Homo sapiens MKRN3 (E3 ubiquitin-protein ligase makorin-3)

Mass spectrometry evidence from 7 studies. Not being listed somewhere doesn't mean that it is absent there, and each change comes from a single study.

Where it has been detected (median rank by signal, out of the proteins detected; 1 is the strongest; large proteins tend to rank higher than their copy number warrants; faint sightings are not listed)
  RKO cells; #4300 of 7300 (1 study)
  SK-N-BE(2) cells; #4900 of 7600 (1 study)
  iPSC-derived dopaminergic neurons; #5600 of 8800 (1 study)

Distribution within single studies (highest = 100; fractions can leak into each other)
  RPMI-8402 cells 100, KARPAS-45 cells 96, NALM-6 cells 95, MOLT-13 cells 84, down to COG-LL-394h cells 12

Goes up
  10-week cortical organoids differentiated from human induced pluripotent stem cells vs human induced pluripotent stem cells (UCLiOO017-A-1 line) | cortical organoids (IDMA medium) vs undifferentiated iPSCs | quantified only in IDMA organoid (n=3)
  human HCT116 cells with auxin-inducible degron-tagged UPF1 | auxin-induced UPF1 depletion (12 h) vs DMSO | 2.9× (n=3)
  human HCT116 cells with auxin-inducible degron-tagged UPF1 | auxin-induced UPF1 depletion (15 h) vs DMSO | 2.2× (n=5)
  human HCT116 cells with auxin-inducible degron-tagged UPF1 | auxin-induced UPF1 depletion (18 h) vs DMSO | 3.2× (n=5)
  human HCT116 cells with auxin-inducible degron-tagged UPF1 | auxin-induced UPF1 depletion (24 h) vs DMSO | 4.3× (n=4)

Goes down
  human K562 leukemia cells | CDS2 knockout vs control sgRNA | 1.7× (n=4)